== Proteins in human blood plasma after a 1 h lipase incubation ==

Human blood plasma was incubated with lipase for one hour before tryptic digestion, part of a test of incubation time. Lipase hydrolyses lipid esters. It was used here to break up lipid-rich particles and membranes so that membrane proteins, which are poorly represented in routine plasma proteomics, can be extracted.

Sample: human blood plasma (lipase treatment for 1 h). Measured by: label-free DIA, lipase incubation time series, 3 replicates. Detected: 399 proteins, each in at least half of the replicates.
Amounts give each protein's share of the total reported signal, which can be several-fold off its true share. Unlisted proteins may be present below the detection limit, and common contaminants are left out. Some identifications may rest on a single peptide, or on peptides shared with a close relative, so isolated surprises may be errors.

1. Albumin (ALB) [190000 ppm]
2. Immunoglobulin heavy constant gamma 1 (IGHG1) [87000 ppm]
3. Immunoglobulin kappa constant (IGKC) [70000 ppm]
4. Immunoglobulin lambda constant 7 (IGLC7) [65000 ppm]
5. Serotransferrin (TF) [32000 ppm]
6. Immunoglobulin heavy constant gamma 3 (IGHG3) [30000 ppm]
7. Haptoglobin (HP) [28000 ppm]
8. Alpha-2-macroglobulin (A2M) [26000 ppm]
9. Fibrinogen gamma chain (FGG) [25000 ppm]
10. Immunoglobulin heavy constant gamma 2 (IGHG2) [22000 ppm]
11. Hemopexin (HPX) [19000 ppm]
12. Immunoglobulin heavy variable 3/OR16-9 (non-functional) (IGHV3OR16-9) [16000 ppm]
13. Immunoglobulin heavy constant alpha 1 (IGHA1) [16000 ppm]
14. Complement C3 (C3) [15000 ppm]
15. Fibrinogen beta chain (FGB) [14000 ppm]
16. Alpha-1-antitrypsin (SERPINA1) [14000 ppm]
17. Probable non-functional immunoglobulin kappa variable 3-7 (IGKV3-7) [14000 ppm]
18. Immunoglobulin kappa variable 3D-11 (IGKV3D-11/IGKV3-11) [12000 ppm]
19. Fibrinogen alpha chain (FGA) [11000 ppm]
20. Immunoglobulin kappa variable 3-20 (IGKV3-20) [11000 ppm]
21. Immunoglobulin heavy constant gamma 4 (IGHG4) [11000 ppm]
22. Immunoglobulin heavy constant mu (IGHM) [9300 ppm]
23. Immunoglobulin heavy variable 3-11 (IGHV3-11) [7400 ppm]
24. Vitamin D-binding protein (GC) [6300 ppm]
25. Inter-alpha-trypsin inhibitor heavy chain H2 (ITIH2) [5400 ppm]
26. Ceruloplasmin (CP) [5200 ppm]
27. Complement C4-A (C4A) [5000 ppm]
28. Immunoglobulin kappa variable 4-1 (IGKV4-1) [4800 ppm]
29. Immunoglobulin lambda variable 3-21 (IGLV3-21) [4600 ppm]
30. Transthyretin (TTR) [4600 ppm]
31. Alpha-1-antichymotrypsin (SERPINA3) [4600 ppm]
32. Kininogen-1 (KNG1) [4300 ppm]
33. Antithrombin-III (SERPINC1) [4000 ppm]
34. Apolipoprotein A-I (APOA1) [3900 ppm]
35. Immunoglobulin heavy variable 4-39 (IGHV4-39) [3900 ppm]
36. Inter-alpha-trypsin inhibitor heavy chain H4 (ITIH4) [3900 ppm]
37. Haptoglobin-related protein (HPR) [3800 ppm]
38. Vitronectin (VTN) [3800 ppm]
39. Immunoglobulin heavy variable 3/OR16-12 (non-functional) (IGHV3OR16-12) [3800 ppm]
40. Immunoglobulin lambda variable 1-47 (IGLV1-47) [3800 ppm]
41. Immunoglobulin lambda-like polypeptide 5 (IGLL5) [3800 ppm]
42. Immunoglobulin heavy variable 3-7 (IGHV3-7) [3700 ppm]
43. Plasma protease C1 inhibitor (SERPING1) [3700 ppm]
44. Beta-2-glycoprotein 1 (APOH) [3500 ppm]
45. Alpha-1-acid glycoprotein 1 (ORM1) [3200 ppm]
46. Apolipoprotein D (APOD) [3000 ppm]
47. Apolipoprotein B-100 (APOB) [2800 ppm]
48. Inter-alpha-trypsin inhibitor heavy chain H1 (ITIH1) [2700 ppm]
49. Retinol-binding protein 4 (RBP4) [2700 ppm]
50. Plasminogen (PLG) [2700 ppm]
51. Immunoglobulin kappa variable 2D-29 (IGKV2D-29) [2700 ppm]
52. Clusterin (CLU) [2600 ppm]
53. Prothrombin (F2) [2600 ppm]
54. Alpha-1B-glycoprotein (A1BG) [2500 ppm]
55. Histidine-rich glycoprotein (HRG) [2500 ppm]
56. C4b-binding protein alpha chain (C4BPA) [2500 ppm]
57. Complement factor H (CFH) [2400 ppm]
58. Immunoglobulin heavy variable 5-51 (IGHV5-51) [2300 ppm]
59. Immunoglobulin heavy constant alpha 2 (IGHA2) [2300 ppm]
60. Alpha-amylase 2B (AMY2B) [2200 ppm]
61. Complement factor B (CFB) [2100 ppm]
62. Immunoglobulin kappa variable 1D-33 (IGKV1D-33/IGKV1-33) [2000 ppm]
63. Immunoglobulin heavy variable 3-49 (IGHV3-49) [2000 ppm]
64. Complement C1q subcomponent subunit C (C1QC) [1900 ppm]
65. Pancreatic lipase-related protein 2 (PNLIPRP2) [1700 ppm]
66. Serum amyloid P-component (APCS) [1700 ppm]
67. Alpha-2-HS-glycoprotein (AHSG) [1700 ppm]
68. Alpha-1-acid glycoprotein 2 (ORM2) [1700 ppm]
69. Angiotensinogen (AGT) [1700 ppm]
70. Complement C4-B (C4B) [1500 ppm]
71. Afamin (AFM) [1200 ppm]
72. Immunoglobulin lambda variable 2-14 (IGLV2-14) [1200 ppm]
73. Gelsolin (GSN) [1200 ppm]
74. Heparin cofactor 2 (SERPIND1) [1200 ppm]
75. Ig-like domain-containing protein (A0A0J9YY99) [1100 ppm]
76. Chymotrypsin-like elastase family member 1 (CELA1) [1100 ppm]
77. Immunoglobulin kappa variable 3D-15 (IGKV3D-15) [1100 ppm]
78. Immunoglobulin heavy constant delta (IGHD) [1100 ppm]
79. Immunoglobulin kappa variable 3D-20 (IGKV3D-20) [1100 ppm]
80. Immunoglobulin heavy variable 3-64D (IGHV3-64D) [1100 ppm]
81. Complement factor I (CFI) [1000 ppm]
82. Fibronectin (FN1) [1000 ppm]
83. Serum paraoxonase/arylesterase 1 (PON1) [980 ppm]
84. Immunoglobulin heavy variable 4-28 (IGHV4-28) [970 ppm]
85. Immunoglobulin heavy variable 1-46 (IGHV1-46) [960 ppm]
86. Complement component C9 (C9) [950 ppm]
87. Immunoglobulin kappa variable 1-5 (IGKV1-5) [930 ppm]
88. Immunoglobulin heavy variable 3-15 (IGHV3-15) [900 ppm]
89. Hemoglobin subunit beta (HBB) [880 ppm]
90. Immunoglobulin kappa variable 1D-13 (IGKV1D-13/IGKV1-13) [840 ppm]
91. Complement C1q subcomponent subunit B (C1QB) [830 ppm]
92. Hemoglobin subunit alpha (HBA1) [830 ppm]
93. Ig-like domain-containing protein (A0A0G2JRQ6) [820 ppm]
94. N-acetylmuramoyl-L-alanine amidase (PGLYRP2) [810 ppm]
95. Protein AMBP (AMBP) [790 ppm]
96. Corticosteroid-binding globulin (SERPINA6) [770 ppm]
97. Coagulation factor XII (F12) [750 ppm]
98. Chymotrypsin-like elastase family member 3B (CELA3B) [730 ppm]
99. Complement C5 (C5) [710 ppm]
100. Immunoglobulin heavy variable 1-2 (IGHV1-2) [690 ppm]
101. Apolipoprotein C-I (APOC1) [690 ppm]
102. Immunoglobulin heavy variable 2-70D (IGHV2-70D) [670 ppm]
103. Peroxiredoxin-4 (PRDX4) [660 ppm]
104. Apolipoprotein A-II (APOA2) [640 ppm]
105. Zinc-alpha-2-glycoprotein (AZGP1) [590 ppm]
106. Immunoglobulin kappa variable 1-6 (IGKV1-6) [570 ppm]
107. Probable non-functional immunoglobulin kappa variable 2D-24 (IGKV2D-24/IGKV2-24) [560 ppm]
108. Plasma kallikrein (KLKB1) [560 ppm]
109. Probable non-functional immunoglobulin heavy variable 3-38 (IGHV3-38) [560 ppm]
110. Alpha-2-antiplasmin (SERPINF2) [540 ppm]
111. Immunoglobulin kappa variable 1-27 (IGKV1-27) [540 ppm]
112. Ig-like domain-containing protein (A0AAG2TVE0) [520 ppm]
113. Immunoglobulin heavy variable 6-1 (IGHV6-1) [510 ppm]
114. Serum paraoxonase/lactonase 3 (PON3) [510 ppm]
115. Complement C1r subcomponent (C1R) [490 ppm]
116. Immunoglobulin lambda variable 1-51 (IGLV1-51) [490 ppm]
117. Immunoglobulin lambda variable 2-8 (IGLV2-8) [490 ppm]
118. Immunoglobulin lambda variable 7-46 (IGLV7-46) [490 ppm]
119. Complement component C7 (C7) [480 ppm]
120. CD5 antigen-like (CD5L) [480 ppm]
121. Complement component C8 gamma chain (C8G) [480 ppm]
122. Immunoglobulin lambda variable 8-61 (IGLV8-61) [470 ppm]
123. Pigment epithelium-derived factor (SERPINF1) [460 ppm]
124. Immunoglobulin lambda variable 2-11 (IGLV2-11) [450 ppm]
125. Immunoglobulin heavy variable 4-30-2 (IGHV4-30-2) [440 ppm]
126. Leucine-rich alpha-2-glycoprotein (LRG1) [440 ppm]
127. Complement C1r subcomponent-like protein (C1RL) [440 ppm]
128. Immunoglobulin lambda variable 1-40 (IGLV1-40) [440 ppm]
129. Lumican (LUM) [440 ppm]
130. Complement C1q subcomponent subunit A (C1QA) [440 ppm]
131. Immunoglobulin heavy variable 3/OR16-13 (non-functional) (IGHV3OR16-13) [410 ppm]
132. Complement C1s subcomponent (C1S) [410 ppm]
133. Carboxypeptidase N subunit 2 (CPN2) [410 ppm]
134. Immunoglobulin heavy variable 5-10-1 (IGHV5-10-1) [390 ppm]
135. Vitamin K-dependent protein S (PROS1) [380 ppm]
136. Complement component C6 (C6) [370 ppm]
137. Ficolin-3 (FCN3) [360 ppm]
138. Apolipoprotein L1 (APOL1) [360 ppm]
139. Ig-like domain-containing protein (A0AAG2SXZ4) [360 ppm]
140. Immunoglobulin lambda variable 1-36 (IGLV1-36) [350 ppm]
141. Laminin subunit gamma-1 (LAMC1) [340 ppm]
142. Apolipoprotein E (APOE) [330 ppm]
143. Tetranectin (CLEC3B) [320 ppm]
144. Complement component C8 alpha chain (C8A) [320 ppm]
145. Probable non-functional immunoglobulin heavy variable 3-38-3 (IGHV3-38-3) [310 ppm]
146. Immunoglobulin heavy variable 1-69 (IGHV1-69) [310 ppm]
147. Apolipoprotein M (APOM) [300 ppm]
148. Immunoglobulin heavy variable 2-26 (IGHV2-26) [280 ppm]
149. Immunoglobulin heavy variable 4-4 (IGHV4-4) [280 ppm]
150. Complement C2 (C2) [280 ppm]
151. Immunoglobulin kappa variable 2-28 (IGKV2-28/IGKV2D-28) [270 ppm]
152. Insulin-like growth factor-binding protein complex acid labile subunit (IGFALS) [260 ppm]
153. Coagulation factor XIII B chain (F13B) [250 ppm]
154. Attractin (ATRN) [240 ppm]
155. Immunoglobulin lambda variable 5-45 (IGLV5-45) [230 ppm]
156. Glutathione peroxidase 3 (GPX3) [230 ppm]
157. Small ribosomal subunit protein uS8 (RPS15A) [220 ppm]
158. Immunoglobulin heavy variable 3-72 (IGHV3-72) [210 ppm]
159. Inter-alpha-trypsin inhibitor heavy chain H3 (ITIH3) [210 ppm]
160. Fibulin-1 (FBLN1) [210 ppm]
161. Immunoglobulin kappa variable 1-16 (IGKV1-16) [210 ppm]
162. Thyroxine-binding globulin (SERPINA7) [210 ppm]
163. Complement component C8 beta chain (C8B) [200 ppm]
164. Immunoglobulin heavy variable 1-3 (IGHV1-3) [190 ppm]
165. Immunoglobulin heavy variable 4-34 (IGHV4-34) [190 ppm]
166. Apolipoprotein A-IV (APOA4) [190 ppm]
167. Immunoglobulin kappa variable 1-8 (IGKV1-8) [180 ppm]
168. Immunoglobulin lambda-like polypeptide 1 (IGLL1) [180 ppm]
169. Carboxypeptidase B2 (CPB2) [180 ppm]
170. Immunoglobulin kappa variable 6-21 (IGKV6-21) [170 ppm]
171. Coagulation factor X (F10) [170 ppm]
172. Apolipoprotein C-III (APOC3) [170 ppm]
173. Extracellular matrix protein 1 (ECM1) [160 ppm]
174. ADP-ribosylation factor 5 (ARF5) [160 ppm]
175. Galectin-3-binding protein (LGALS3BP) [160 ppm]
176. Immunoglobulin lambda variable 3-27 (IGLV3-27) [150 ppm]
177. Immunoglobulin kappa variable 1D-16 (IGKV1D-16) [150 ppm]
178. Factor VII-activating protease (HABP2) [150 ppm]
179. Immunoglobulin kappa variable 1-17 (IGKV1-17) [150 ppm]
180. Apolipoprotein(a) (LPA) [150 ppm]
181. Complement factor H-related protein 2 (CFHR2) [140 ppm]
182. Immunoglobulin kappa variable 1-39 (IGKV1-39/IGKV1D-39) [140 ppm]
183. Immunoglobulin heavy variable 3-64 (IGHV3-64) [140 ppm, seen in 2 of 3]
184. Immunoglobulin lambda variable 3-25 (IGLV3-25) [130 ppm]
185. C4b-binding protein beta chain (C4BPB) [130 ppm]
186. Immunoglobulin lambda variable 3-10 (IGLV3-10) [130 ppm]
187. Lipopolysaccharide-binding protein (LBP) [130 ppm]
188. ADP/ATP translocase 1 (SLC25A4) [120 ppm]
189. Carboxypeptidase N catalytic chain (CPN1) [120 ppm]
190. Immunoglobulin heavy variable 1-18 (IGHV1-18) [120 ppm]
191. Phosphatidylinositol-glycan-specific phospholipase D (GPLD1) [110 ppm]
192. Immunoglobulin lambda variable 3-9 (IGLV3-9) [110 ppm]
193. Coagulation factor XIII A chain (F13A1) [110 ppm]
194. Cholinesterase (BCHE) [110 ppm]
195. HCG2003024 (hCG_2003024) [100 ppm]
196. Elongation factor 1-alpha 1 (EEF1A1/EEF1A1P5) [100 ppm]
197. Cystatin-C (CST3) [100 ppm]
198. Biotinidase (BTD) [94 ppm]
199. Immunoglobulin kappa variable 1-12 (IGKV1-12/IGKV1D-12) [91 ppm]
200. Immunoglobulin lambda variable 2-18 (IGLV2-18) [90 ppm]
201. Thioredoxin-dependent peroxide reductase, mitochondrial (PRDX3) [88 ppm]
202. Coagulation factor IX (F9) [86 ppm]
203. Serpin B6 (SERPINB6) [86 ppm]
204. Immunoglobulin heavy variable 3-73 (IGHV3-73) [85 ppm]
205. Hepatocyte growth factor activator serine protease (HGFAC) [83 ppm]
206. Selenoprotein P (SELENOP) [79 ppm]
207. Beta-2-microglobulin (B2M) [78 ppm]
208. Immunoglobulin heavy variable 3-13 (IGHV3-13) [77 ppm]
209. Sex hormone-binding globulin (SHBG) [76 ppm]
210. Immunoglobulin J chain (JCHAIN) [76 ppm]
211. Alpha-enolase (ENO1) [74 ppm]
212. Transforming growth factor-beta-induced protein ig-h3 (TGFBI) [74 ppm]
213. Fetuin-B (FETUB) [71 ppm]
214. Immunoglobulin heavy variable 1-24 (IGHV1-24) [70 ppm]
215. ADP/ATP translocase 2 (SLC25A5) [69 ppm]
216. Methylthioribulose-1-phosphate dehydratase (APIP) [68 ppm]
217. Tubulin alpha-1B chain (TUBA1B/TUBA1A) [68 ppm]
218. Beta-Ala-His dipeptidase (CNDP1) [68 ppm]
219. Fibrillin-1 (FBN1) [64 ppm]
220. Probable non-functional immunoglobulin heavy variable 3-35 (IGHV3-35) [62 ppm]
221. Proteoglycan 4 (PRG4) [60 ppm]
222. Coagulation factor V (F5) [59 ppm]
223. Monocyte differentiation antigen CD14 (CD14) [57 ppm]
224. Phosphatidylcholine-sterol acyltransferase (LCAT) [56 ppm]
225. Immunoglobulin kappa variable 2D-30 (IGKV2D-30) [56 ppm]
226. Actin, cytoplasmic 1 (ACTB/ACTG1) [55 ppm]
227. Immunoglobulin lambda variable 6-57 (IGLV6-57) [55 ppm]
228. Complement factor D (CFD) [54 ppm]
229. Probable non-functional immunoglobulinn kappa variable 1-37 (IGKV1-37/IGKV1D-37) [53 ppm]
230. Coagulation factor XI (F11) [50 ppm]
231. Immunoglobulin heavy variable 3-43 (IGHV3-43) [50 ppm]
232. Immunoglobulin heavy variable 2-5 (IGHV2-5) [49 ppm]
233. Lymphatic vessel endothelial hyaluronic acid receptor 1 (LYVE1) [48 ppm]
234. Immunoglobulin kappa variable 2-40 (IGKV2-40/IGKV2D-40) [47 ppm]
235. Probable maltase-glucoamylase 2 (MGAM2) [47 ppm]
236. Large ribosomal subunit protein uL2 (RPL8) [46 ppm]
237. L-selectin (SELL) [45 ppm]
238. Complement factor H-related protein 1 (CFHR1) [44 ppm]
239. Immunoglobulin kappa joining 4 (IGKJ4) [44 ppm]
240. Hepatocyte growth factor-like protein (MST1) [44 ppm]
241. Xaa-Pro dipeptidase (PEPD) [43 ppm]
242. Protein Z-dependent protease inhibitor (SERPINA10) [43 ppm]
243. IgGFc-binding protein (FCGBP) [43 ppm]
244. Lysozyme C (LYZ) [42 ppm]
245. CD44 antigen (CD44) [42 ppm]
246. Cartilage acidic protein 1 (CRTAC1) [42 ppm]
247. Vitamin K-dependent protein Z (PROZ) [41 ppm]
248. Endoplasmic reticulum chaperone BiP (HSPA5) [40 ppm]
249. Ferritin heavy chain (FTH1) [39 ppm]
250. Immunoglobulin heavy variable 3/OR16-10 (non-functional) (IGHV3OR16-10) [39 ppm, seen in 2 of 3]
251. Kallistatin (SERPINA4) [39 ppm]
252. von Willebrand factor (VWF) [39 ppm]
253. Polymeric immunoglobulin receptor (PIGR) [39 ppm]
254. Dolichyl-diphosphooligosaccharide--protein glycosyltransferase subunit 2 (RPN2) [39 ppm, seen in 2 of 3]
255. Mannan-binding lectin serine protease 1 (MASP1) [38 ppm]
256. Hemoglobin subunit delta (HBD) [38 ppm]
257. Collagen alpha-2(IV) chain (COL4A2) [37 ppm]
258. Platelet basic protein (PPBP) [37 ppm, seen in 2 of 3]
259. Large ribosomal subunit protein eL6 (RPL6) [37 ppm]
260. C-reactive protein (CRP) [36 ppm, seen in 2 of 3]
261. Vitamin K-dependent protein C (PROC) [36 ppm]
262. ABC-type oligopeptide transporter ABCB9 (ABCB9) [36 ppm, seen in 2 of 3]
263. Immunoglobulin heavy variable 1-8 (IGHV1-8) [36 ppm, seen in 2 of 3]
264. Maltase-glucoamylase (MGAM) [36 ppm]
265. Immunoglobulin lambda variable 3-1 (IGLV3-1) [35 ppm]
266. Serpin B9 (SERPINB9/SERPINI2/SERPINB1/…) [35 ppm]
267. Dopamine beta-hydroxylase (DBH) [32 ppm]
268. Immunoglobulin lambda constant 2 (IGLC2) [32 ppm]
269. Phospholipid transfer protein (PLTP) [32 ppm]
270. EGF-containing fibulin-like extracellular matrix protein 1 (EFEMP1) [32 ppm]
271. Cathelicidin antimicrobial peptide (CAMP) [32 ppm]
272. Glyceraldehyde-3-phosphate dehydrogenase (GAPDH) [31 ppm]
273. Palmitoyl-protein thioesterase 1 (PPT1) [31 ppm]
274. Immunoglobulin kappa variable 1D-8 (IGKV1D-8) [31 ppm]
275. Peptidase inhibitor 16 (PI16) [31 ppm]
276. Surfeit locus protein 4 (SURF4) [31 ppm]
277. Sulfhydryl oxidase 1 (QSOX1) [31 ppm]
278. Aminopeptidase N (ANPEP) [30 ppm]
279. Immunoglobulin kappa variable 1D-43 (IGKV1D-43) [30 ppm]
280. Mannan-binding lectin serine protease 2 (MASP2) [30 ppm]
281. Mannose-binding protein C (MBL2) [29 ppm]
282. Dolichyl-diphosphooligosaccharide--protein glycosyltransferase subunit STT3A (STT3A) [29 ppm]
283. Glycerol-3-phosphate dehydrogenase 1-like protein (GPD1L) [29 ppm]
284. Bile salt-activated lipase (CEL) [29 ppm]
285. Platelet glycoprotein Ib alpha chain (GP1BA) [28 ppm]
286. Prostaglandin-H2 D-isomerase (PTGDS) [28 ppm]
287. Complement factor H-related protein 4 (CFHR4) [27 ppm]
288. Insulin-like growth factor-binding protein 3 (IGFBP3) [26 ppm]
289. Complement factor H-related protein 5 (CFHR5) [25 ppm]
290. Immunoglobulin kappa variable 2-30 (IGKV2-30) [25 ppm, seen in 2 of 3]
291. Plastin-2 (LCP1) [25 ppm]
292. ADP-ribosylation factor-like protein 1 (ARL1) [25 ppm]
293. Large ribosomal subunit protein uL16 (RPL10/RPL10L) [25 ppm]
294. Immunoglobulin lambda variable 3-19 (IGLV3-19) [24 ppm]
295. Immunoglobulin heavy variable 1/OR21-1 (non-functional) (IGHV1OR21-1) [24 ppm, seen in 2 of 3]
296. Apolipoprotein C-II (APOC2) [23 ppm]
297. Calreticulin (CALR) [22 ppm]
298. Eukaryotic translation initiation factor 5A-1 (EIF5A/EIF5AL1/EIF5A2) [22 ppm]
299. Small ribosomal subunit protein eS7 (RPS7) [22 ppm]
300. Immunoglobulin heavy variable 4-38-2 (IGHV4-38-2) [21 ppm, seen in 2 of 3]
301. L-lactate dehydrogenase B chain (LDHB) [21 ppm]
302. Vasorin (VASN) [21 ppm]
303. Cartilage oligomeric matrix protein (COMP) [21 ppm]
304. Ficolin-2 (FCN2) [21 ppm]
305. Coatomer subunit beta (COPB1) [21 ppm]
306. Prenylcysteine oxidase 1 (PCYOX1) [20 ppm]
307. Plexin domain-containing protein 2 (PLXDC2) [20 ppm]
308. Histone H4 (H4C1) [20 ppm]
309. Chymotrypsin-like protease CTRL-1 (CTRL) [19 ppm]
310. Interleukin-1 receptor accessory protein (IL1RAP) [19 ppm]
311. Dipeptidyl peptidase 1 (CTSC) [19 ppm]
312. Transferrin receptor protein 1 (TFRC) [19 ppm]
313. Gamma-glutamyl hydrolase (GGH) [17 ppm]
314. Platelet-activating factor acetylhydrolase (PLA2G7) [17 ppm]
315. Integrin beta-1 (ITGB1) [17 ppm, seen in 2 of 3]
316. Tubulin beta-4A chain (TUBB4A/TUBB4B) [17 ppm, seen in 2 of 3]
317. Signal peptidase complex subunit 3 (SPCS3) [17 ppm]
318. Coagulation factor VII (F7) [17 ppm]
319. Immunoglobulin lambda variable 9-49 (IGLV9-49) [16 ppm, seen in 2 of 3]
320. Low affinity immunoglobulin gamma Fc region receptor III-A (FCGR3A) [16 ppm]
321. 6-pyruvoyl tetrahydrobiopterin synthase (PTS) [16 ppm]
322. Cholesteryl ester transfer protein (CETP) [15 ppm]
323. Serum amyloid A-4 protein (SAA4) [15 ppm]
324. Immunoglobulin lambda variable 2-23 (IGLV2-23) [15 ppm, seen in 2 of 3]
325. Ras-related protein Rab-5A (RAB5A/RAB5C/RAB5B) [15 ppm]
326. Coatomer subunit alpha (COPA) [14 ppm]
327. Mannosyl-oligosaccharide 1,2-alpha-mannosidase IA (MAN1A1) [14 ppm, seen in 2 of 3]
328. Tenascin-X (TNXB) [14 ppm]
329. Immunoglobulin heavy constant epsilon (IGHE) [14 ppm, seen in 2 of 3]
330. Small ribosomal subunit protein uS17 (RPS11) [14 ppm]
331. Lysosome-associated membrane glycoprotein 2 (LAMP2) [13 ppm]
332. Laminin subunit beta-1 (LAMB1) [12 ppm]
333. Dipeptidyl peptidase 4 (DPP4) [12 ppm]
334. Adenosylhomocysteinase (AHCY) [12 ppm, seen in 2 of 3]
335. Immunoglobulin heavy variable 1-45 (IGHV1-45) [12 ppm]
336. Extracellular superoxide dismutase [Cu-Zn] (SOD3) [12 ppm]
337. Ferritin light chain (FTL) [11 ppm]
338. Endothelial protein C receptor (PROCR) [11 ppm]
339. Phosphoserine aminotransferase (PSAT1) [11 ppm]
340. Collagen alpha-3(VI) chain (COL6A3) [10 ppm]
341. Oligoribonuclease, mitochondrial (REXO2) [9.9 ppm]
342. Ras-related protein Rab-14 (RAB14) [9.5 ppm, seen in 2 of 3]
343. Inositol-3-phosphate synthase 1 (ISYNA1) [8.9 ppm, seen in 2 of 3]
344. Immunoglobulin V-set domain-containing protein (A0A0J9YW62) [8.6 ppm, seen in 2 of 3]
345. Collagen alpha-1(XVIII) chain (COL18A1) [8.4 ppm]
346. ADP-ribosyl cyclase/cyclic ADP-ribose hydrolase 2 (BST1) [8.1 ppm]
347. Ras-related protein Rab-15 (RAB15) [8 ppm, seen in 2 of 3]
348. Nidogen-2 (NID2) [8 ppm]
349. Immunoglobulin heavy joining 2 (IGHJ2) [7.9 ppm]
350. Secreted phosphoprotein 24 (SPP2) [7.9 ppm]
351. Rho-related GTP-binding protein RhoC (RHOC/RHOA) [7.3 ppm]
352. Basement membrane-specific heparan sulfate proteoglycan core protein (HSPG2) [7.3 ppm, seen in 2 of 3]
353. Chymotrypsinogen B (CTRB1) [7.2 ppm]
354. Chymotrypsin-like elastase family member 2A (CELA2A) [6.8 ppm, seen in 2 of 3]
355. Heat shock 70 kDa protein 6 (HSPA6/HSPA7) [6.8 ppm]
356. Neural cell adhesion molecule L1-like protein (CHL1) [6.6 ppm]
357. Plasma serine protease inhibitor (SERPINA5) [6.4 ppm]
358. Multimerin-2 (MMRN2) [6.2 ppm, seen in 2 of 3]
359. SPARC-like protein 1 (SPARCL1) [5.9 ppm, seen in 2 of 3]
360. Immunoglobulin heavy variable 3-30 (IGHV3-30/IGHV3-30-5) [5.7 ppm, seen in 2 of 3]
361. Vascular cell adhesion protein 1 (VCAM1) [5.7 ppm]
362. Neuropilin-1 (NRP1) [5.2 ppm]
363. Eukaryotic initiation factor 4A-I (EIF4A1/EIF4A2) [5.2 ppm, seen in 2 of 3]
364. Integrin alpha-3 (ITGA3) [5.1 ppm]
365. Immunoglobulin heavy variable 3/OR15-7 (pseudogene) (IGHV3OR15-7) [4.8 ppm, seen in 2 of 3]
366. Angiotensin-converting enzyme (ACE) [4.7 ppm]
367. Vigilin (HDLBP) [4.6 ppm, seen in 2 of 3]
368. A disintegrin and metalloproteinase with thrombospondin motifs 13 (ADAMTS13) [4.4 ppm, seen in 2 of 3]
369. Adipocyte plasma membrane-associated protein (APMAP) [4.4 ppm]
370. Polyubiquitin-B (UBB/UBC/RPS27A/…) [4.3 ppm]
371. Inhibin beta C chain (INHBC) [4 ppm]
372. Receptor-type tyrosine-protein phosphatase gamma (PTPRG) [4 ppm, seen in 2 of 3]
373. Scavenger receptor cysteine-rich type 1 protein M130 (CD163) [4 ppm, seen in 2 of 3]
374. Pulmonary surfactant-associated protein B (SFTPB) [3.8 ppm, seen in 2 of 3]
375. Tissue alpha-L-fucosidase (FUCA1) [3.6 ppm, seen in 2 of 3]
376. Ras-related protein Rab-2A (RAB2A/RAB2B) [3.6 ppm]
377. Procollagen C-endopeptidase enhancer 1 (PCOLCE) [3.5 ppm, seen in 2 of 3]
378. Vacuolar protein sorting-associated protein 26A (VPS26A/VPS26B) [3.5 ppm]
379. HLA class I histocompatibility antigen, A alpha chain (HLA-A) [3.4 ppm, seen in 2 of 3]
380. CD109 antigen (CD109) [3.2 ppm, seen in 2 of 3]
381. Endoplasmin (HSP90B1) [2.9 ppm]
382. Insulin-like growth factor 2 (IGF2) [2.9 ppm, seen in 2 of 3]
383. Neural cell adhesion molecule 1 (NCAM1) [2.6 ppm, seen in 2 of 3]
384. Beta-1,4-galactosyltransferase 1 (B4GALT1) [2.5 ppm]
385. Immunoglobulin lambda variable 3-12 (IGLV3-12) [2.4 ppm]
386. Malectin (MLEC) [2.2 ppm, seen in 2 of 3]
387. Di-N-acetylchitobiase (CTBS) [2.2 ppm, seen in 2 of 3]
388. Immunoglobulin heavy variable 3-20 (IGHV3-20) [2.1 ppm, seen in 2 of 3]
389. Cell surface glycoprotein MUC18 (MCAM) [2 ppm]
390. Dolichyl-diphosphooligosaccharide--protein glycosyltransferase 48 kDa subunit (DDOST) [1.9 ppm, seen in 2 of 3]
391. Glutathione S-transferase omega-1 (GSTO1) [1.9 ppm, seen in 2 of 3]
392. Phospholipid scramblase 1 (PLSCR1) [1.8 ppm]
393. L-lactate dehydrogenase A chain (LDHA) [1.7 ppm, seen in 2 of 3]
394. N-acetylgalactosamine-6-sulfatase (GALNS) [1.6 ppm, seen in 2 of 3]
395. Signal peptidase complex subunit 2 (SPCS2) [1.6 ppm, seen in 2 of 3]
396. Immunoglobulin lambda variable 5-37 (IGLV5-37) [1.1 ppm, seen in 2 of 3]
397. Immunoglobulin heavy variable 1/OR15-9 (non-functional) (IGHV1OR15-9) [0.65 ppm, seen in 2 of 3]
398. Sigma non-opioid intracellular receptor 1 (SIGMAR1) [0.6 ppm]
399. Vesicle-trafficking protein SEC22b (SEC22B) [0.48 ppm, seen in 2 of 3]

Albumin and immunoglobulin chains make up the top of the list, with transferrin, haptoglobin, alpha-2-macroglobulin and fibrinogen close behind, as expected for undepleted plasma. Membrane-associated proteins such as CD44 and adipocyte plasma membrane-associated protein are detected only at trace levels. Values are shares of total protein intensity in the sample, not absolute amounts.